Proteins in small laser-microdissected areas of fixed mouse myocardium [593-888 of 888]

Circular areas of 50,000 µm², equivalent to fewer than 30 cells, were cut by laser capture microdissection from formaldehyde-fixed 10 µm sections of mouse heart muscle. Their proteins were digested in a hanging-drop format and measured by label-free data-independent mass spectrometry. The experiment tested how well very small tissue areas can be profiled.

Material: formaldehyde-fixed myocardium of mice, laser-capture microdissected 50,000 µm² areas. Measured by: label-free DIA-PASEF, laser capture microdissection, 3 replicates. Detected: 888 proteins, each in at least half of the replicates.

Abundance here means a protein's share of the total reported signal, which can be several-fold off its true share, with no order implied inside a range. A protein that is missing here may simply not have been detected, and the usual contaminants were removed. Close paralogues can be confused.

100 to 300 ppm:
Acacb (Acetyl-CoA carboxylase 2); Aco1 (Cytoplasmic aconitate hydratase); Acox1 (Peroxisomal acyl-coenzyme A oxidase 1); Acp1 (Low molecular weight phosphotyrosine protein phosphatase); Actn1 (Alpha-actinin-1); Actr1a (Alpha-centractin); Acy3 (N-acyl-aromatic-L-amino acid amidohydrolase (carboxylate-forming)); Akr1a1 (Aldo-keto reductase family 1 member A1); Akr1b7/Akr1b8 (Aldo-keto reductase family 1 member B7); Aldh9a1 (4-trimethylaminobutyraldehyde dehydrogenase); Anxa3 (Annexin A3); Apoa1 (Apolipoprotein A-I); Apobec2 (C->U-editing enzyme APOBEC-2); Atic (Bifunctional purine biosynthesis protein ATIC); Bphl (Serine hydrolase BPHL); Cap2 (Adenylyl cyclase-associated protein 2); Cat (Catalase); Cct6a (T-complex protein 1 subunit zeta); Cmbl (Carboxymethylenebutenolidase homolog).
Col6a6 (Collagen alpha-6(VI) chain); Ctnnb1 (Catenin beta-1); Dhrs7c (Dehydrogenase/reductase SDR family member 7C); Dnpep (Aspartyl aminopeptidase); Flnb (Filamin-B); Ftl1 (Ferritin light chain 1); Gdi1 (Rab GDP dissociation inhibitor alpha); Glrx3 (Glutaredoxin-3); Gpd1 (Glycerol-3-phosphate dehydrogenase [NAD(+)], cytoplasmic); Gpt (Alanine aminotransferase 1); Gpx4 (Phospholipid hydroperoxide glutathione peroxidase GPX4); Gstz1 (Maleylacetoacetate isomerase); H1-5 (Histone H1.5); Hdlbp (Vigilin); Higd1a (HIG1 domain family member 1A, mitochondrial); Hnrnpm (Heterogeneous nuclear ribonucleoprotein M); Hspb2 (Heat shock protein beta-2); Hspb7 (Heat shock protein beta-7); Impa1 (Inositol monophosphatase 1).
Isoc1 (Isochorismatase domain-containing protein 1); L2hgdh (L-2-hydroxyglutarate dehydrogenase, mitochondrial); Lama5 (Laminin subunit alpha-5); Lyrm7 (Complex III assembly factor LYRM7); Macroh2a1 (Core histone macro-H2A.1); Map4 (Microtubule-associated protein 4); Mcee (Methylmalonyl-CoA epimerase, mitochondrial); Mdp1 (Magnesium-dependent phosphatase 1); Mmaa (Methylmalonic aciduria type A homolog, mitochondrial); Mrpl11 (Large ribosomal subunit protein uL11m); Mrpl39 (Large ribosomal subunit protein mL39); Mtnd4 (NADH-ubiquinone oxidoreductase chain 4); Myl12b (Myosin regulatory light chain 12B); Myo1c (Unconventional myosin-Ic); Nceh1 (Neutral cholesterol ester hydrolase 1); Ndufab1 (Acyl carrier protein, mitochondrial); Nqo2 (Ribosyldihydronicotinamide dehydrogenase [quinone]); Ola1 (Obg-like ATPase 1); Pacsin2 (Protein kinase C and casein kinase substrate in neurons protein 2).
Pdia3 (Protein disulfide-isomerase A3); Pdia6 (Protein disulfide-isomerase A6); Pdlim1 (PDZ and LIM domain protein 1); Pmpca (Mitochondrial-processing peptidase subunit alpha); Ppa1 (Inorganic pyrophosphatase); Prkar2a (cAMP-dependent protein kinase type II-alpha regulatory subunit); Psma3 (Proteasome subunit alpha type-3); Psma7/Psma8 (Proteasome subunit alpha type-7); Psmc1 (26S proteasome regulatory subunit 4); Psmc6 (26S proteasome regulatory subunit 10B); Psmd1 (26S proteasome non-ATPase regulatory subunit 1); Ptgr2 (Prostaglandin reductase 2); Ptma (Prothymosin alpha); Rab1b (Ras-related protein Rab-1B); Rab2a (Ras-related protein Rab-2A); Rap1a/Rap1b (Ras-related protein Rap-1A); Rpl34 (Large ribosomal subunit protein eL34); Rpl7a (Large ribosomal subunit protein eL8); Rplp2 (Large ribosomal subunit protein P2).
Rps12 (Small ribosomal subunit protein eS12); Rps5 (Small ribosomal subunit protein uS7); Sec22b (Vesicle-trafficking protein SEC22b); Serpinb6 (Serpin B6); Slc12a7 (Solute carrier family 12 member 7); Slc16a1 (Monocarboxylate transporter 1); Stip1 (Stress-induced-phosphoprotein 1); Stom (Stomatin); Syncrip (Heterogeneous nuclear ribonucleoprotein Q); Synpo2 (Synaptopodin-2); Taldo1 (Transaldolase); Timm50 (Mitochondrial import inner membrane translocase subunit TIM50); Tinagl1 (Tubulointerstitial nephritis antigen-like); Tln1 (Talin-1); Tnpo1/Tnpo2 (Transportin-1); Tubb2a/Tubb2b (Tubulin beta-2A chain); Wars1 (Tryptophan--tRNA ligase, cytoplasmic).

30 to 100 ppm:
Abcb10 (ATP-binding cassette sub-family B member 10, mitochondrial); Abhd11 (sn-1-specific diacylglycerol lipase ABHD11); Acaa1a/Acaa1b (3-ketoacyl-CoA thiolase A, peroxisomal); Acad11 (Acyl-CoA dehydrogenase family member 11); Acot10/Acot9 (Acyl-coenzyme A thioesterase 10, mitochondrial); Acsf2 (Medium-chain acyl-CoA ligase ACSF2, mitochondrial); Acsf3 (Malonate--CoA ligase ACSF3, mitochondrial); Actr3 (Actin-related protein 3); Adhfe1 (Hydroxyacid-oxoacid transhydrogenase, mitochondrial); Adsl (Adenylosuccinate lyase); Afg1l (AFG1-like ATPase); Agpat3 (1-acyl-sn-glycerol-3-phosphate acyltransferase gamma); Ak3 (GTP:AMP phosphotransferase AK3, mitochondrial); Alad (Delta-aminolevulinic acid dehydratase); Aldob (Fructose-bisphosphate aldolase B); Ank2 (Ankyrin-2); Anxa11 (Annexin A11); Anxa4 (Annexin A4); Apip (Methylthioribulose-1-phosphate dehydratase); Art3 (Ecto-ADP-ribosyltransferase 3); Asph (Aspartyl/asparaginyl beta-hydroxylase); Atad1 (Outer mitochondrial transmembrane helix translocase); Atp1a2 (Sodium/potassium-transporting ATPase subunit alpha-2); Bckdk (Branched-chain alpha-ketoacid dehydrogenase kinase); Blvrb (Flavin reductase (NADPH)); C3 (Complement C3); Cacna2d1 (Voltage-dependent calcium channel subunit alpha-2/delta-1); Canx (Calnexin); Cav1 (Caveolin-1).
Cavin2 (Caveolae-associated protein 2); Cct7 (T-complex protein 1 subunit eta); Cd81 (CD81 antigen); Cdc42 (Cell division control protein 42 homolog); Cenpv (Centromere protein V); Ces1d (Carboxylesterase 1D); Cisd1 (CDGSH iron-sulfur domain-containing protein 1); Clic1 (Chloride intracellular channel protein 1); Clpp (ATP-dependent Clp protease proteolytic subunit, mitochondrial); Cluh (Clustered mitochondria protein homolog); Cndp2 (Cytosolic non-specific dipeptidase); Comt (Catechol O-methyltransferase); Coq5 (2-methoxy-6-polyprenyl-1,4-benzoquinol methylase, mitochondrial); Cox20 (Cytochrome c oxidase assembly protein COX20, mitochondrial); Cpox (Oxygen-dependent coproporphyrinogen-III oxidase, mitochondrial); Ctnna1 (Catenin alpha-1); Ctsb (Cathepsin B); Cyb5r3 (NADH-cytochrome b5 reductase 3); Dars1 (Aspartate--tRNA ligase, cytoplasmic); Dcn (Decorin); Dctn2 (Dynactin subunit 2); Ddx5 (Probable ATP-dependent RNA helicase DDX5); Dhdh (Trans-1,2-dihydrobenzene-1,2-diol dehydrogenase); Dnaja2 (DnaJ homolog subfamily A member 2); Dsc2 (Desmocollin-2); Dysf (Dysferlin); Eif3b (Eukaryotic translation initiation factor 3 subunit B); Eif4h (Eukaryotic translation initiation factor 4H); Eif5a (Eukaryotic translation initiation factor 5A-1).
Esd (S-formylglutathione hydrolase); Fabp5 (Fatty acid-binding protein 5); Farsb (Phenylalanine--tRNA ligase beta subunit); Fau (Ubiquitin-like FUBI-ribosomal protein eS30 fusion protein); Fis1 (Mitochondrial fission 1 protein); Fn1 (Fibronectin); G3bp1 (Ras GTPase-activating protein-binding protein 1); Gars1 (Glycine--tRNA ligase); Get3 (ATPase GET3); Gk (Glycerol kinase); Glod4 (Glyoxalase domain-containing protein 4); Glrx5 (Glutaredoxin-related protein 5, mitochondrial); Gpd2 (Glycerol-3-phosphate dehydrogenase, mitochondrial); Grpel1 (GrpE protein homolog 1, mitochondrial); Gsn (Gelsolin); Hhatl (Protein-cysteine N-palmitoyltransferase HHAT-like protein); Hnrnpa3 (Heterogeneous nuclear ribonucleoprotein A3); Hnrnpf (Heterogeneous nuclear ribonucleoprotein F); Hnrnph1 (Heterogeneous nuclear ribonucleoprotein H); Hp1bp3 (Heterochromatin protein 1-binding protein 3); Hrg (Histidine-rich glycoprotein); Hspa4l (Heat shock 70 kDa protein 4L); Idh1 (Isocitrate dehydrogenase [NADP] cytoplasmic); Klhl41 (Kelch-like protein 41); Kyat1 (Kynurenine--oxoglutarate transaminase 1); Lama4 (Laminin subunit alpha-4); Lmnb1 (Lamin-B1); Lrrc47 (Leucine-rich repeat-containing protein 47); Mavs (Mitochondrial antiviral-signaling protein).
Mfn1 (Mitofusin-1); Mrpl15 (Large ribosomal subunit protein uL15m); Mrpl19 (Large ribosomal subunit protein bL19m); Mrpl2 (Large ribosomal subunit protein uL2m); Mrpl37 (Large ribosomal subunit protein mL37); Mrpl40 (Large ribosomal subunit protein mL40); Mrps23 (Small ribosomal subunit protein mS23); Mrps5 (Small ribosomal subunit protein uS5m); Mrps7 (Small ribosomal subunit protein uS7m); Mrrf (Ribosome-recycling factor, mitochondrial); mt-Nd2 (NADH-ubiquinone oxidoreductase chain 2); Mtap (S-methyl-5'-thioadenosine phosphorylase); Mtx1 (Metaxin-1); Mug1/Mug2 (Murinoglobulin-1); Mvp (Major vault protein); Myadm (Myeloid-associated differentiation marker); Mypn (Myopalladin); Ndufa3 (NADH dehydrogenase [ubiquinone] 1 alpha subcomplex subunit 3); Nedd4 (E3 ubiquitin-protein ligase NEDD4); Nfu1 (NFU1 iron-sulfur cluster scaffold homolog, mitochondrial); Nit2 (Omega-amidase NIT2); Nlrx1 (NLR family member X1); Nmnat3 (Nicotinamide/nicotinic acid mononucleotide adenylyltransferase 3); Nutf2 (Nuclear transport factor 2); Oat (Ornithine aminotransferase, mitochondrial); Oplah (5-oxoprolinase); Oxnad1 (Oxidoreductase NAD-binding domain-containing protein 1); Pabpc1 (Polyadenylate-binding protein 1); Pcbp2 (Poly(rC)-binding protein 2).
Pdcd5 (Programmed cell death protein 5); Perm1 (PGC-1 and ERR-induced regulator in muscle protein 1); Pgd (6-phosphogluconate dehydrogenase, decarboxylating); Phpt1 (14 kDa phosphohistidine phosphatase); Plin3 (Perilipin-3); Pmpcb (Mitochondrial-processing peptidase subunit beta); Pnp (Purine nucleoside phosphorylase); Ppp1r7 (Protein phosphatase 1 regulatory subunit 7); Ppp2cb/Ppp2ca (Serine/threonine-protein phosphatase 2A catalytic subunit beta isoform); Ppp2r5a (Serine/threonine-protein phosphatase 2A 56 kDa regulatory subunit alpha isoform); Ppt1 (Palmitoyl-protein thioesterase 1); Prpf19 (Pre-mRNA-processing factor 19); Psma1 (Proteasome subunit alpha type-1); Psmb1 (Proteasome subunit beta type-1); Psmb2 (Proteasome subunit beta type-2); Psmb3 (Proteasome subunit beta type-3); Psmc2 (26S proteasome regulatory subunit 7); Psmc3 (26S proteasome regulatory subunit 6A); Psmc4 (26S proteasome regulatory subunit 6B); Psmd2 (26S proteasome non-ATPase regulatory subunit 2); Psmd3 (26S proteasome non-ATPase regulatory subunit 3); Psmd7 (26S proteasome non-ATPase regulatory subunit 7); Psmd9 (26S proteasome non-ATPase regulatory subunit 9); Ptges2 (Prostaglandin E synthase 2); Pura (Transcriptional activator protein Pur-alpha); Pxdn (Peroxidasin homolog); Rab1a (Ras-related protein Rab-1A); Rars1 (Arginine--tRNA ligase, cytoplasmic); Rdh14 (Retinol dehydrogenase 14).
Rnh1 (Ribonuclease inhibitor); Rpl10 (Large ribosomal subunit protein uL16); Rpl10a (Large ribosomal subunit protein uL1); Rpl29 (Large ribosomal subunit protein eL29); Rpl8 (Large ribosomal subunit protein uL2); Rpn1 (Dolichyl-diphosphooligosaccharide--protein glycosyltransferase subunit 1); Rps11 (Small ribosomal subunit protein uS17); Rps14 (Small ribosomal subunit protein uS11); Rps17 (Small ribosomal subunit protein eS17); Rps20 (Small ribosomal subunit protein uS10); Rtcb (RNA-splicing ligase RtcB homolog); Sacm1l (Phosphatidylinositol-3-phosphatase SAC1); Scarb2 (Lysosome membrane protein 2); Sdr39u1 (Epimerase family protein SDR39U1); Serbp1 (SERPINE1 mRNA-binding protein 1); Sgta (Small glutamine-rich tetratricopeptide repeat-containing protein alpha); Sh3glb1 (Endophilin-B1); Shmt2 (Serine hydroxymethyltransferase, mitochondrial); Skp1 (S-phase kinase-associated protein 1); Snrpb/Snrpn (Small nuclear ribonucleoprotein-associated protein B); Sqor (Sulfide:quinone oxidoreductase, mitochondrial); Suox (Sulfite oxidase, mitochondrial); Synpo2l (Synaptopodin 2-like protein); Tango2 (Transport and Golgi organization 2 homolog); Tardbp (TAR DNA-binding protein 43); Tbrg4 (FAST kinase domain-containing protein 4); Timm23 (Mitochondrial import inner membrane translocase subunit Tim23); Timm8a1/Timm8a2 (Mitochondrial import inner membrane translocase subunit Tim8 A); Tkt (Transketolase).
Tmed10 (Transmembrane emp24 domain-containing protein 10); Tomm70 (Mitochondrial import receptor subunit TOM70); Tsfm (Elongation factor Ts, mitochondrial); Ttc38 (Tetratricopeptide repeat protein 38); Twf2 (Twinfilin-2); Txnl1 (Thioredoxin-like protein 1); Ube2d3/Ube2d2 (Ubiquitin-conjugating enzyme E2 D3); Ube2v1 (Ubiquitin-conjugating enzyme E2 variant 1); Uchl3 (Ubiquitin carboxyl-terminal hydrolase isozyme L3); Usp5 (Ubiquitin carboxyl-terminal hydrolase 5); Vapb (Vesicle-associated membrane protein-associated protein B); Vars1 (Valine--tRNA ligase); Vwa5a (von Willebrand factor A domain-containing protein 5A); Ybx1 (Y-box-binding protein 1).

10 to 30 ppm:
Actr2 (Actin-related protein 2); Ahcy (Adenosylhomocysteinase); Aldh3a2 (Aldehyde dehydrogenase family 3 member A2); Capn2 (Calpain-2 catalytic subunit); Crk (Adapter molecule crk); Mrpl23 (Large ribosomal subunit protein uL23m); Mrpl4 (Large ribosomal subunit protein uL4m); Nqo1 (NAD(P)H dehydrogenase [quinone] 1); Psmb4 (Proteasome subunit beta type-4); Psmd12 (26S proteasome non-ATPase regulatory subunit 12); Rab5b (Ras-related protein Rab-5B); Stoml2 (Stomatin-like protein 2, mitochondrial); Tom1 (Target of Myb1 membrane trafficking protein); Upf1 (Regulator of nonsense transcripts 1); Ywhah (14-3-3 protein eta).